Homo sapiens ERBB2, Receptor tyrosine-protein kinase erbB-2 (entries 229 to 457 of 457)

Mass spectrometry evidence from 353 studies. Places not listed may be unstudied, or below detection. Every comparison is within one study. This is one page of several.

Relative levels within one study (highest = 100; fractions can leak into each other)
MDA-MB-453 cells extracellular vesicles 100, ZR-75 cells extracellular vesicles 14, MCF7 cells extracellular vesicles 5, MDA-MB-231 cells extracellular vesicles 3
KYSE-270 cells 100, SU.86.86 cells 8, TT cells 5
SK-BR-3 cells membranes 100, Caco-2 cells membranes 12, PNT2 cells membranes 6
induced pluripotent stem cells 100, iPSC-derived endothelial cells 10, HUVEC 8
RPE1 cells 100, HCT116 cells 51, U2OS cells 17, HEK293T cells 16
HPAC cells 100, MIA PaCa-2 cells 33, AsPC-1 cells 32, SW1990 cells 28, down to PANC-1 cells 1
SK-OV-3 cells 100, KURAMOCHI cells 7, IGROV1 cells 7, JHOC-5 cells 7, down to CaOV3 cells 2
fractions of DiFi cells: extracellular vesicles 100, heavy extracellular vesicles 26
fractions of HEK293T cells: REEP5-positive ER membrane vesicles 100, microsomes 51, whole 24
fractions of MDA-MB-231 cells: motile vesicles 100, large extracellular vesicles 63, blebbisomes 60, small extracellular vesicles 33

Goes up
gefitinib (48 h) vs untreated, both with control siRNA, in human A431 epidermoid carcinoma cells: 1.4x (n=3)
osteogenic induction for 14 days vs growth medium (day 0), mock control cells, in human ASC/TERT1 adipose-derived mesenchymal stem cells carrying an empty vector: 1.7x (n=3)
triple-negative breast tumor vs matched adjacent non-tumor tissue, in surgically resected breast tissue from patients with triple-negative breast cancer: 4x (n=9)
FBL knockdown vs scrambled control, 48 h, in cultured human cells: 1.5x (n=3)
chronic heat stress 39 °C for 4 days vs 37 °C, wild type, in human HEK293T cells: 1.6x (n=3)
TSPAN2 overexpression vs CD63 overexpression, in extracellular vesicles from human HEK-293T cells: 1.9x (n=3)
MG132 (from 2 h after infection) vs no MG132, in vaccinia virus infection at 12 h, in human HFFF-TERT fibroblasts: 1.4x (n=3)
50 µM mitragynine (24 h) vs DMSO vehicle, in human HT-29 colorectal adenocarcinoma cells: 2.2x (n=5)
iPSC 201B7 vs parental dermal fibroblasts, in human induced pluripotent stem cells 201B7 vs human dermal fibroblasts HDF1388 in culture: 2.5x (n=3)
day 60 vs day 5 of maturation, wild type, in human iPSC-derived cardiomyocytes: 3.1x (n=3)
day 60 vs day 5 of maturation, cTnC D65A mutant, in human iPSC-derived cardiomyocytes: 2.7x (n=3)
day 13 of differentiation vs day 0 iPSCs, in human Ff-I01 iPSCs differentiated into hepatocyte-like cells in 2D culture: 1.8x (n=3)
pitavastatin (24 h) vs DMSO, in BRAF-inhibitor resistant cells, in human K029A melanoma cells: 1.6x (n=3)
differentiation day 2 (48 h) vs proliferating myoblasts (day -1), in immortalized human KM155C25 skeletal muscle satellite cells: 1.6x (n=3)
differentiation day 3 (72 h) vs proliferating myoblasts (day -1), in immortalized human KM155C25 skeletal muscle satellite cells: 2.1x (n=3)
differentiation day 4 (96 h) vs proliferating myoblasts (day -1), in immortalized human KM155C25 skeletal muscle satellite cells: 2x (n=3)
long-term estrogen-deprived (LTED) vs parental, both serum-starved and unstimulated, in human MCF7 breast cancer cells: 1.7x (n=3)
long-term estrogen-deprived (LTED) cells in their own estrogen-free medium vs parental cells in normal medium, in human MCF7 breast cancer cells: 2.3x (n=3)
tamoxifen-resistant (TAMR) cells with 4-hydroxytamoxifen vs parental cells in normal medium, in human MCF7 breast cancer cells: 1.5x (n=3)
long-term estrogen deprivation vs parental regular medium, in human MCF7 breast cancer cells: 2.8x (n=3)
palbociclib (7 days) vs DMSO, in serum-containing medium, in human MDA-MB-231 breast cancer cells: 1.7x (n=2)
palbociclib (7 days) vs DMSO, serum-free medium for the last 24 h, in human MDA-MB-231 breast cancer cells: 1.5x (n=3)
RMC-7977 (168 h) vs DMSO, in human PANC-1 pancreatic cancer cells: 2.7x (n=3)
day 3 vs day 0 of neuronal induction, 2D culture, in human ReNcell neural stem cells differentiated into neurons: 2.9x (n=2)
day 8 vs day 0 of neuronal induction, 2D culture, in human ReNcell neural stem cells differentiated into neurons: 2.5x (n=2)
day 18 vs day 0 of neuronal induction, 2D culture, in human ReNcell neural stem cells differentiated into neurons: 2.2x (n=2)
2% DMSO vs N2B27 medium without DMSO, in human naive pluripotent stem cells differentiated in 2D culture toward trophectoderm: 1.6x

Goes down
DZNep vs vehicle, SARS-CoV-2 infected, in human A549-ACE2 cells: quantified only in SARS-CoV-2 vehicle (n=4)
SARS-CoV-2 infection (24 h) vs uninfected, in human A549-ACE2 cells: 1.4x (n=2)
TNFa-mix vs untreated, in human Caco-2 cells: 1.7x (n=6)
day 25 vs day 0 of differentiation, in human cerebral organoids derived from stem cells: 1.9x (n=4)
day 43 vs day 0 of differentiation, in human cerebral organoids derived from stem cells: 1.9x (n=4)
day 70 vs day 0 of differentiation, in human cerebral organoids derived from stem cells: 2.1x (n=4)
day 120 vs day 0 of differentiation, in human cerebral organoids derived from stem cells: 2x (n=4)
interferon gamma (600 ng/ml, 48 h) vs DMSO vehicle control, in colorectal cancer patient-derived organoid cells expanded in culture: 2x (n=3)
cortical organoids (IDMA medium) vs undifferentiated iPSCs, in 10-week cortical organoids differentiated from human induced pluripotent stem cells vs human induced pluripotent stem cells (UCLiOO017-A-1 line): quantified only in iPSC (n=3)
covalent PIN1 inhibitor CL41 vs DMSO, in cultured human cells: 1.5x (n=2)
covalent PIN1 inhibitor CL71 vs DMSO, in cultured human cells: 1.3x (n=2)
embryoid bodies vs iPSCs, in embryoid bodies differentiated from human hi12 iPSCs vs human hi12 induced pluripotent stem cells: 2x (n=3)
embryoid body differentiation vs undifferentiated stem cells, in embryoid bodies differentiated from human H9 embryonic stem cells vs human H9 embryonic stem cells: 2x (n=3)
embryoid body differentiation vs undifferentiated stem cells, in embryoid bodies differentiated from human HS980 embryonic stem cells vs human HS980 embryonic stem cells: 1.9x (n=3)
DAP5 shRNA knockdown vs non-targeting shRNA, in human H9 embryonic stem cells grown on Matrigel after passage on mouse feeder fibroblasts: 2.4x (n=4)
5 µM FRB44 vs untreated, in patient-derived GNS166 glioma stem cells cultured as adherent neural stem cell cultures: 1.7x (n=4)
5 µM FRB56 vs untreated, in patient-derived GNS166 glioma stem cells cultured as adherent neural stem cell cultures: 2.3x (n=4)
hypoxia (1% O2, 1 week) vs normoxia (21% O2), in human HEK293 wild-type cells: 1.9x (n=3)
doxycycline-induced SPG7 E409Q vs uninduced (DMSO), in human HEK cells with inducible His-tagged SPG7: 1.5x (n=5)
ATPAF1, ATPAF2 and FMC1 triple knockout vs wild type, in mitoplasts from human HEK293 cells: 1.7x (n=2)
MG132 vs DMSO in cysteine-free medium, in human HEK293T cells: 2.7x (n=4)
MLN4924 vs DMSO in cysteine-free medium, in human HEK293T cells: 2.4x (n=4)
HNF4A DNA-binding domain deletion vs wild type, at day 16, in immature hepatocytes (day 16 of differentiation) derived from human embryonic stem cells: quantified only in Day 16 WT (n=4)
vaccinia virus infection (18 h) vs mock, in human HFFF-TERT fibroblasts, cell-surface glycoprotein enrichment: 2.2x (n=2)
MERS-CoV infection (24 h) vs mock, in human Huh7 hepatoma cells: 1.4x (n=3)
DMAG-17 (3 days) vs untreated, in proliferative early-passage human IMR90 lung fibroblasts: 3.6x (n=3)
induced hepatocytes vs iPSCs, both control, in induced hepatocytes differentiated from human iPSCs in culture vs human induced pluripotent stem cells: 2.8x (n=5)
Ngn2-induced neurons (18 days) vs hiPSCs, in human hiPSC-derived Ngn2-induced neurons vs human hiPSCs: 7.8x (n=2)
day 1 vs day 0 of neuronal differentiation, in H9 human embryonic stem cells differentiating into induced neurons by NGN2 induction: 2.4x (n=2)
day 2 vs day 0 of neuronal differentiation, in H9 human embryonic stem cells differentiating into induced neurons by NGN2 induction: 3.9x (n=2)
day 4 vs day 0 of neuronal differentiation, in H9 human embryonic stem cells differentiating into induced neurons by NGN2 induction: 4.1x (n=2)
day 6 vs day 0 of neuronal differentiation, in H9 human embryonic stem cells differentiating into induced neurons by NGN2 induction: 5.7x (n=2); this study has 3 more such comparisons
9 days of differentiation vs undifferentiated iPSCs, in human iPSC-derived NGN2-induced glial-free excitatory neurons (igNeurons) differentiated from iPSCs: 2x (n=3)
day 7 of neuronal induction vs undifferentiated iPSCs, in human iPSC-derived cells carrying doxycycline-inducible NGN2, cultured feeder-free: 16x (n=3)
day 14 of neuronal induction vs undifferentiated iPSCs, in human iPSC-derived cells carrying doxycycline-inducible NGN2, cultured feeder-free: 13x (n=3)
JC polyomavirus infection (day 21) vs mock infection, in small extracellular vesicles from the supernatant of human iPSC-derived astrocytes: 1.6x (n=4)
JC polyomavirus infection (day 28) vs mock infection, in small extracellular vesicles from the supernatant of human iPSC-derived astrocytes: 1.9x (n=4)
iPSC-derived endothelial cells (day 21) vs undifferentiated iPSCs, in human iPSC-derived endothelial cells vs human induced pluripotent stem cells: 9.8x (n=3)
passage 0 vs day 17 of differentiation, in human induced pluripotent stem cells differentiated into keratinocytes in culture: 1.9x (n=5)
day 3 of neuronal differentiation vs undifferentiated iPSCs, in human KOLF2.1J iPSCs differentiated into neurons in culture: 6.7x (n=5)
day 10 of neuronal differentiation vs undifferentiated iPSCs, in human KOLF2.1J iPSCs differentiated into neurons in culture: 9.7x (n=5)
day 14 of neuronal differentiation vs undifferentiated iPSCs, in human KOLF2.1J iPSCs differentiated into neurons in culture: 20x (n=5)
day 21 of neuronal differentiation vs undifferentiated iPSCs, in human KOLF2.1J iPSCs differentiated into neurons in culture: quantified only in day 0 (n=5)
day 28 of neuronal differentiation vs undifferentiated iPSCs, in human KOLF2.1J iPSCs differentiated into neurons in culture: quantified only in day 0 (n=5)
day 1 vs day 0 of doxycycline-induced NGN3 differentiation, in human NGN3-inducible iPSC-derived neurons (NGN3m line) differentiated in culture: 4.1x (n=3)
day 3 vs day 0 of doxycycline-induced NGN3 differentiation, in human NGN3-inducible iPSC-derived neurons (NGN3m line) differentiated in culture: 5.1x (n=3)
day 5 vs day 0 of doxycycline-induced NGN3 differentiation, in human NGN3-inducible iPSC-derived neurons (NGN3m line) differentiated in culture: quantified only in Day 0 (n=3)
day 5 vs day 3 of doxycycline-induced NGN3 differentiation, in human NGN3-inducible iPSC-derived neurons (NGN3m line) differentiated in culture: quantified only in Day 3 (n=3)
day 4 of differentiation vs day 0 iPSCs, in human Ff-I01 iPSCs differentiated into hepatocyte-like cells in 2D culture: 2.4x (n=2)
day 7 of differentiation vs day 0 iPSCs, in human Ff-I01 iPSCs differentiated into hepatocyte-like cells in 2D culture: 2.1x (n=3)
day 21 of differentiation vs day 0 iPSCs, in human Ff-I01 iPSCs differentiated into hepatocyte-like cells in 2D culture: 1.5x (n=3)
erdafitinib-resistant vs parental, in human JMSU1 bladder cancer cells: 1.6x (n=3)
chronic BRAF-inhibitor resistant vs parental, both DMSO-treated, in human K029A melanoma cells: 1.5x (n=3)
pitavastatin plus GGPP vs pitavastatin alone, in BRAF-inhibitor resistant cells, in human K029A melanoma cells: 1.5x (n=3)
day 34 vs day 22 of differentiation, in kidney organoids differentiated from human induced pluripotent stem cells: 1.6x (n=3)
CL1-5 cell line vs CL1-0 cell line, in membrane proteins from human lung adenocarcinoma cell lines: 5.8x (n=3)
squamous cell carcinoma vs adenocarcinoma, in early-stage non-small cell lung cancer tumours: 1.4x (n=32)
large cell neuroendocrine carcinoma vs adenocarcinoma, in early-stage non-small cell lung cancer tumours: 1.7x (n=10)
radioresistant OE33R vs parental radiosensitive OE33P, in human OE33 oesophageal adenocarcinoma cells: 1.6x (n=4)
5 uM brequinar (7 days) vs DMSO, in human PaTu-8902 pancreatic cancer cells: 1.6x (n=3)
signet ring carcinoma cells vs non-cancerous epithelial cells, in laser-microdissected cells from formalin-fixed prostate tissue of a patient with signet ring cell carcinoma: 2.1x (n=3)
12 h after enzymatic dissociation vs undissociated monolayer, in human induced pluripotent stem cell-derived retinal pigment epithelium monolayers: 1.5x (n=3)
KSFM vs MEM culture medium in RWPE-1 cells, in human RWPE-1 benign prostate epithelial cells: 1.7x (n=3)
rosiglitazone vs DMSO (4 days), in in vitro differentiated human SGBS adipocytes: 1.8x (n=4)
rosiglitazone vs DMSO (8 days), in in vitro differentiated human SGBS adipocytes: 2.6x (n=3)
10 µM TBBPA vs DMSO (8 days), in in vitro differentiated human SGBS adipocytes: 2.1x (n=4)
10 µM TBBPS vs DMSO (8 days), in in vitro differentiated human SGBS adipocytes: 1.7x (n=4); this study has 2 more such comparisons
10-fold excess cysteine vs complete medium (24 h), in human SKBR3 cells: 1.9x (n=3)
500 nM decitabine vs untreated, in human SKOV3-IP1 ovarian cancer cells: 2x (n=3)
4 days vs 0 min of differentiation, in human pluripotent stem cells differentiating into cerebral organoids: 1.8x (n=4)
8 days vs 0 min of differentiation, in human pluripotent stem cells differentiating into cerebral organoids: 1.8x (n=4)

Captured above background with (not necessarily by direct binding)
wild-type KRAS PhastID pull-down vs no-bait control, in PhastID proximity-labeling streptavidin pull-downs from human A549 cells: 70x (n=3)
KRAS G12C PhastID pull-down vs no-bait control, in PhastID proximity-labeling streptavidin pull-downs from human A549 cells: 150x (n=3)
KRAS G12D PhastID pull-down vs no-bait control, in PhastID proximity-labeling streptavidin pull-downs from human A549 cells: 88x (n=3)
anti-PD-L1 proximity biotinylation pull-down vs IgG1 isotype control, in streptavidin pull-downs of surface proximity-biotinylated proteins from human BLM melanoma cells: 3.1x (n=3)
Kir2.1 wild-type BioID vs transmembrane control BioID, in BirA*-FLAG bait BioID streptavidin pull-downs from human Flp-In T-REx 293 cells: quantified only in Kir2.1 WT (n=3)
EPHB6-BirA*-FLAG pull-down vs YFP-BirA*-FLAG control, in streptavidin pull-downs from human Flp-In T-REx HEK293 cells expressing BirA* fusion proteins, treated with tetracycline and biotin: quantified only in EPHB6 bait (n=3)
APEX2-CFTR WT pull-down vs non-transfected cells, in streptavidin pull-downs of biotinylated proteins from human HEK293 cells: quantified only in APEX2-CFTR WT (n=3)
LYN-miniTurbo pull-down vs GFP-miniTurbo, both DMSO, in streptavidin pull-downs of miniTurbo proximity labelling in human Flp-In T-REx 293 cells: 5.4x (n=3)
TurboID-TMEM192 vs cytosolic TurboID-NES, both after starvation and replenishment, in streptavidin pull-downs of biotinylated proteins from human Flp-In T-REx 293 cells expressing TurboID fusions: quantified only in TMEM192 replenished (n=3)
biotinylated glycoproteins vs non-biotinylated background, parental cells, in cell surface of human 293T cells: 120x (n=4)
biotinylated glycoproteins vs non-biotinylated background, TECPR2 mutant cells, in cell surface of human 293T cells: 130x (n=4)
miniTurbo-CSNK1G1 (30 min biotin) vs miniTurbo-V5 alone (60 min biotin), in streptavidin pull-downs from human HEK293T cells: quantified only in CK1γ1 bait (n=3)
wild-type ZFP36L1-APEX2 pull-down vs GFP-APEX2 control, in streptavidin pull-downs of APEX2-labelled proteins from human HEK293T cells expressing APEX2 fusion constructs: 2.7x (n=3)
EPHA2-BirA*-FLAG BioID vs YFP-BirA*-FLAG control, in streptavidin pull-downs from human HEK293 T-REx cells expressing BirA*-FLAG fusions, induced with tetracycline and treated with biotin: quantified only in EPHA2 BioID (n=3)
POU5F1B-HA pull-down vs GFP control, in anti-HA pull-downs from human HT29 colorectal cancer cells with doxycycline-induced transgene: 2.7x (n=3)
Ac4GalNAz-labelled pull-down vs vehicle (DMSO) pull-down, in streptavidin pull-downs of newly synthesized extracellular matrix proteins from human NCI-H358 lung carcinoma cell tumoroids: 2.6x (n=4)
HA-FLAG-CCNF pull-down vs HA-FLAG-TBC1D7 pull-down, in anti-HA pull-downs from human SH-SY5Y cells stably expressing HA-FLAG-tagged proteins: quantified only in CCNF bait (n=3)
trastuzumab-PEG12-deazaflavin vs IgG-PEG12-deazaflavin control, in human SK-BR-3 cells labelled with trastuzumab-PEG12-deazaflavin conjugate and diazirine-biotin vs human SK-BR-3 cells labelled with IgG-PEG12-deazaflavin conjugate and diazirine-biotin: 6x (n=3)

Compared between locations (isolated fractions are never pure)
exomeres vs extracellular vesicle pellet, 2D culture, in conditioned medium of human DiFi colorectal cancer cells: 6.6x lower (n=3)
non-vesicular fraction vs small EVs, in conditioned medium of human DiFi colorectal cancer cells grown in a 3D hollow-fiber bioreactor: 40x lower (n=4)
fibroblasts vs iPSCs, in Homo sapiens: 3.3x lower (n=3)
foreskin fibroblasts vs H9 embryonic stem cells, in Homo sapiens: 2.9x lower (n=3)
foreskin fibroblasts vs HS980 embryonic stem cells, in Homo sapiens: 2.4x lower (n=3)
microsomes vs cell lysate, in human HEK293T cells expressing cleavable epitope-tagged REEP5: 1.8x higher (n=3)
HT-29 cells vs iPSCs, in Homo sapiens: 3.7x lower (n=3)
HUVECs vs iPSCs, in Homo sapiens: 13x lower (n=3)
hiPS cells vs HEK293 cells, both carrying inducible KRAB-dCas9, in Homo sapiens: 7.6x higher (n=3)
MoVes vs small EVs, in extracellular vesicles from human MDA-MB-231 breast cancer cells: 3.1x higher (n=3)
MDA-MB-453 exosomes vs MCF7 exosomes, in Homo sapiens extracellular vesicles: 17x higher (n=4)
islets vs exocrine tissue, non-pregnant, in Homo sapiens: 1.6x lower (n=6)
RKO cells vs iPSCs, in Homo sapiens: 3.9x lower (n=3)

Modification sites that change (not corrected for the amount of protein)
S1049 phosphorylation (P04626): lapatinib (24 h) vs DMSO, in human OE19 oesophageal adenocarcinoma cells: 3.9x higher (n=3)
S1051 phosphorylation (P04626): lapatinib (2 h) vs DMSO, in human OE19 oesophageal adenocarcinoma cells: 4.9x higher (n=3)
S1051 phosphorylation (P04626): lapatinib (24 h) vs DMSO, in human OE19 oesophageal adenocarcinoma cells: 4.4x higher (n=3)
S1054 phosphorylation (P04626): 10% serum (10 min) vs untreated, in human BT-474 cells: 2x lower (n=4)
S1054 phosphorylation (P04626): 10% serum (10 min) vs untreated, in human DLD-1 cells: 2.4x lower (n=4)
S1054 phosphorylation (P04626): MRTX1257 (72 h) vs DMSO, in human NCI-H358 lung cancer cells: 1.9x higher (n=4)
S1054 phosphorylation (P04626): 10% serum (10 min) vs untreated, in human HaCaT cells: 2.3x lower (n=4)
S1054 phosphorylation (P04626): 10% serum (10 min) vs untreated, in human MIA PaCa-2 cells: 2x lower (n=4)
S1054 phosphorylation (P04626): 10% serum (10 min) vs untreated, in human ML-1 cells: 2.8x lower (n=4)
S1054 phosphorylation (P04626): lapatinib (24 h) vs DMSO, in human OE19 oesophageal adenocarcinoma cells: 2.9x higher (n=3)
S1054 phosphorylation (P04626): cisplatin for 24 h vs untreated, V5 control cells, in human OVCAR5 ovarian cancer cells: 1.7x higher (n=4)
S1054 phosphorylation (P04626): DYRK1B-SFB overexpression (doxycycline, 36 h) vs DYRK1B control line, in human RPE1 epithelial cells: 1.7x higher (n=2)
S1054 phosphorylation (P04626): kinase-dead DYRK1A(K188R)-SFB vs wild-type DYRK1A-SFB overexpression, in human RPE-1 retinal pigment epithelial cells: 2x lower (n=4)
S1054 phosphorylation (P04626): 8 days vs 0 min of differentiation, in human pluripotent stem cells differentiating into cerebral organoids: 1.3x lower (n=4)
S1054 phosphorylation (P04626): LB-100 (4 µM, 12 h) vs untreated, in human SW-480 colorectal adenocarcinoma cells: 1.9x lower (n=4)
S1054 phosphorylation (P04626): 10 µM ALGERNON (72 h) vs untreated, in human U251 glioblastoma cells: 1.6x lower (n=4)
S1054 phosphorylation (P04626): trametinib (1 µM, 2 h) vs DMSO, in human WM239a melanoma cells stably expressing BRAF V600E: 9.7x higher (n=4)
S1066 phosphorylation (P04626): 10% serum (10 min) vs untreated, in human BT-474 cells: 1.7x lower (n=4)
S1073 phosphorylation (P04626): 10% serum (10 min) vs untreated, in human BT-474 cells: 8.3x higher (n=4)
S1073 phosphorylation (P04626): cisplatin for 24 h vs untreated, V5 control cells, in human OVCAR5 ovarian cancer cells: quantified only in V5 cisplatin 24h (n=4)
S1073 phosphorylation (P04626): cisplatin for 24 h vs untreated, V5-CT45 cells, in human OVCAR5 ovarian cancer cells: quantified only in CT45 cisplatin 24h (n=4)
S1078 phosphorylation (P04626): lapatinib (24 h) vs DMSO, in human OE19 oesophageal adenocarcinoma cells: 2.8x higher (n=3)
S1078 phosphorylation (P04626): DYRK1A(WT)-SFB overexpression vs parental, in human RPE-1 retinal pigment epithelial cells: 2x higher (n=4)
S1078 phosphorylation (P04626): kinase-dead DYRK1A(K188R)-SFB vs wild-type DYRK1A-SFB overexpression, in human RPE-1 retinal pigment epithelial cells: 2.3x lower (n=4)
S1083 phosphorylation (P04626): 10% serum (10 min) vs untreated, in human BT-474 cells: 2.3x lower (n=4)
S1083 phosphorylation (P04626): 10% serum (10 min) vs untreated, in human DLD-1 cells: 2.9x lower (n=4)
S1083 phosphorylation (P04626): 10% serum (10 min) vs untreated, in human HaCaT cells: 58x lower (n=4)
S1083 phosphorylation (P04626): 10% serum (10 min) vs untreated, in human ML-1 cells: 2.6x lower (n=4)
S1083 phosphorylation (P04626): lapatinib (24 h) vs DMSO, in human OE19 oesophageal adenocarcinoma cells: 2.9x higher (n=3)
S1083 phosphorylation (P04626): USP7 inhibitor (2 h) vs untreated, in human retinal pigment epithelial cells: 1.4x lower (n=3)
S1083 phosphorylation (P04626): USP7 inhibitor (4 h) vs untreated, in human retinal pigment epithelial cells: 1.4x lower (n=2)
S1083 phosphorylation (P04626): DYRK1A(WT)-SFB overexpression vs parental, in human RPE-1 retinal pigment epithelial cells: 1.9x higher (n=4)
S1083 phosphorylation (P04626): kinase-dead DYRK1A(K188R)-SFB vs wild-type DYRK1A-SFB overexpression, in human RPE-1 retinal pigment epithelial cells: 2.1x lower (n=4)
S1083 phosphorylation (P04626): trametinib (1 µM, 2 h) vs DMSO, in human WM239a melanoma cells stably expressing BRAF V600E: 4.1x higher (n=4)
S1100 phosphorylation (P04626): lapatinib (24 h) vs DMSO, in human OE19 oesophageal adenocarcinoma cells: 1.8x higher (n=3)
S1107 phosphorylation (P04626): 10% serum (10 min) vs untreated, in human cardiac myocytes (HCM) in culture: 2.5x higher (n=4)
S1107 phosphorylation (P04626): MRTX1257 (72 h) vs DMSO, in human NCI-H358 lung cancer cells: 1.6x higher (n=4)
S1107 phosphorylation (P04626): lapatinib (24 h) vs DMSO, in human OE19 oesophageal adenocarcinoma cells: 2.5x higher (n=3)
S1107 phosphorylation (P04626): vvDD-IL2 vaccinia virus infection vs mock, in human PANC-1 pancreatic carcinoma cells: 1.6x higher (n=4)
S1107 phosphorylation (P04626): 4 days vs 0 min of differentiation, in human pluripotent stem cells differentiating into cerebral organoids: 1.4x lower (n=4)
S1151 phosphorylation (P04626): 2 µM rosiglitazone vs solvent control, in differentiated human SGBS adipocytes at day 12: 4.1x lower (n=4)
S1174 phosphorylation (P04626): vvDD-IL2 vaccinia virus infection vs mock, in human PANC-1 pancreatic carcinoma cells: 1.8x higher (n=4)
S1174 phosphorylation (P04626): 1 day vs 0 min of differentiation, in human pluripotent stem cells differentiating into cerebral organoids: 1.7x lower (n=4)
S1174 phosphorylation (P04626): 4 days vs 0 min of differentiation, in human pluripotent stem cells differentiating into cerebral organoids: 3.3x lower (n=4)
S1174 phosphorylation (P04626): 8 days vs 0 min of differentiation, in human pluripotent stem cells differentiating into cerebral organoids: 3.3x lower (n=4)
S703 phosphorylation (P04626): 10% serum (10 min) vs untreated, in human BT-474 cells: 5.9x higher (n=4)
S728 phosphorylation (P04626): lapatinib (24 h) vs DMSO, in human OE19 oesophageal adenocarcinoma cells: 1.7x higher (n=3)
S779 phosphorylation (P04626): 10% serum (10 min) vs untreated, in human BT-474 cells: 3.8x lower (n=4)
S998 phosphorylation (P04626): 10% serum (10 min) vs untreated, in human BT-474 cells: 3.1x higher (n=4)
S998 phosphorylation (P04626): 10% serum (10 min) vs untreated, in human cardiac myocytes (HCM) in culture: 15x higher (n=4)
S998 phosphorylation (P04626): 10% serum (10 min) vs untreated, in human DLD-1 cells: 95x higher (n=4)
S998 phosphorylation (P04626): 10% serum (10 min) vs untreated, in human HaCaT cells: 120x higher (n=4)
S998 phosphorylation (P04626): EGF 5 nM (10 min) vs unstimulated in TAMR cells, in human MCF7 breast cancer cells: 20x higher (n=3)
S998 phosphorylation (P04626): 10% serum (10 min) vs untreated, in human MIA PaCa-2 cells: 4.2x higher (n=4)
S998 phosphorylation (P04626): 10% serum (10 min) vs untreated, in human ML-1 cells: 20x higher (n=4)
S998 phosphorylation (P04626): lapatinib (2 h) vs DMSO, in human OE19 oesophageal adenocarcinoma cells: 8.7x lower (n=3)
S998 phosphorylation (P04626): USP7 inhibitor (2 h) vs untreated, in human retinal pigment epithelial cells: 1.7x higher (n=3)
S998 phosphorylation (P04626): USP7 inhibitor (4 h) vs untreated, in human retinal pigment epithelial cells: 1.7x higher (n=2)
S998 phosphorylation (P04626): DYRK1A(WT)-SFB overexpression vs parental, in human RPE-1 retinal pigment epithelial cells: 1.7x higher (n=4)
S998 phosphorylation (P04626): trametinib (1 µM, 2 h) vs DMSO, in human WM239a melanoma cells stably expressing BRAF V600E: 3.7x lower (n=4)
T1060 phosphorylation (P04626): lapatinib (24 h) vs DMSO, in human OE19 oesophageal adenocarcinoma cells: 2.4x higher (n=3)
T1166 phosphorylation (P04626): 10% serum (10 min) vs untreated, in human DLD-1 cells: 1.9x lower (n=4)
T1166 phosphorylation (P04626): MRTX1257 (72 h) vs DMSO, in human NCI-H358 lung cancer cells: 2.2x higher (n=4)
T1166 phosphorylation (P04626): Salmonella infection (30 min) vs uninfected, in human HCT116 cells: 2.1x lower (n=3)
T1166 phosphorylation (P04626): 10% serum (10 min) vs untreated, in human MIA PaCa-2 cells: 3.9x lower (n=4)
T1166 phosphorylation (P04626): 10% serum (10 min) vs untreated, in human ML-1 cells: 1.5x lower (n=4)
T1166 phosphorylation (P04626): lapatinib (24 h) vs DMSO, in human OE19 oesophageal adenocarcinoma cells: 2.3x higher (n=3)
T1166 phosphorylation (P04626): 4 days vs 0 min of differentiation, in human pluripotent stem cells differentiating into cerebral organoids: 2.3x lower (n=4)
T1166 phosphorylation (P04626): 8 days vs 0 min of differentiation, in human pluripotent stem cells differentiating into cerebral organoids: 2.2x lower (n=4)
T1166 phosphorylation (P04626): MRTX1257 (24 h) vs DMSO, in human SW837 colorectal cancer cells: 1.3x higher (n=4)
T1166 phosphorylation (P04626): hypoxia and glucose deprivation vs normoxia and glucose-replete, in human T24 bladder cancer cells: 2.6x lower (n=3)
T1240 phosphorylation (P04626): kinase-dead DYRK1A(K188R)-SFB vs wild-type DYRK1A-SFB overexpression, in human RPE-1 retinal pigment epithelial cells: 1.9x lower (n=4)
T1240 phosphorylation (P04626): 8 days vs 0 min of differentiation, in human pluripotent stem cells differentiating into cerebral organoids: 1.8x lower (n=4)
T701 phosphorylation (P04626): 10% serum (10 min) vs untreated, in human BT-474 cells: 3.2x higher (n=4)
T701 phosphorylation (P04626): 10% serum (10 min) vs untreated, in human cardiac myocytes (HCM) in culture: 2x higher (n=4)
T701 phosphorylation (P04626): 10% serum (10 min) vs untreated, in human DLD-1 cells: 5.6x higher (n=4)
T701 phosphorylation (P04626): 10% serum (10 min) vs untreated, in human HaCaT cells: 8.1x higher (n=4)
T701 phosphorylation (P04626): 10% serum (10 min) vs untreated, in human HepG2 cells: 3.3x higher (n=4)
T701 phosphorylation (P04626): 10% serum (10 min) vs untreated, in human MIA PaCa-2 cells: 2.2x higher (n=4)
T701 phosphorylation (P04626): 10% serum (10 min) vs untreated, in human ML-1 cells: 2.9x higher (n=4)
T701 phosphorylation (P04626): lapatinib (24 h) vs DMSO, in human OE19 oesophageal adenocarcinoma cells: 2.3x higher (n=3)
T701 phosphorylation (P04626): DYRK1A(WT)-SFB overexpression vs parental, in human RPE-1 retinal pigment epithelial cells: 1.6x higher (n=4)
T701 phosphorylation (P04626): 8 days vs 0 min of differentiation, in human pluripotent stem cells differentiating into cerebral organoids: 1.4x lower (n=4)
T733 phosphorylation (P04626): lapatinib (24 h) vs DMSO, in human OE19 oesophageal adenocarcinoma cells: 3.5x higher (n=3)
Y1005 phosphorylation (P04626): brigatinib (2.5 µM, 24 h) vs untreated, in human OVCAR-8 ovarian cancer cells: 1.6x higher (n=3)
Y1127 phosphorylation (P04626): 10% serum (10 min) vs untreated, in human BT-474 cells: 2.6x lower (n=4)
Y1139 phosphorylation (P04626): 10% serum (10 min) vs untreated, in human BT-474 cells: 2x lower (n=4)
Y1248 phosphorylation (P04626): 10% serum (10 min) vs untreated, in human BT-474 cells: 1.5x lower (n=4)
Y1248 phosphotyrosine (P04626): ETC-159 (56 h) vs vehicle, in orthotopic xenograft tumours of human HPAF-II pancreatic cancer cells in NSG mice: 4.5x higher (n=5)
Y877 phosphotyrosine (P04626): ETC-159 (56 h) vs vehicle, in orthotopic xenograft tumours of human HPAF-II pancreatic cancer cells in NSG mice: 3.4x higher (n=5)